Title: RHTO_03965 60S ribosomal protein l7, Rhodotorula toruloides

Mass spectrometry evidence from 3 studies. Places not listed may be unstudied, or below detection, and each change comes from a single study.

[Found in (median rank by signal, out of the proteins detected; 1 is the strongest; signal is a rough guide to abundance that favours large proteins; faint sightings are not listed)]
  cultured cells — rank 84 of 2800 (3 studies, 60 to 97)

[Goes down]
  120 h stationary phase vs 48 h exponential phase [Rhodotorula toruloides cells grown on xylose in batch bioreactors]: 1.6× (n=3)
  adapted strain with 20 mmol/L H2O2 (171 h) vs parental strain without H2O2 (168 h), both in late stationary phase [Rhodotorula toruloides cells grown on xylose in batch bioreactors]: 1.6× (n=3)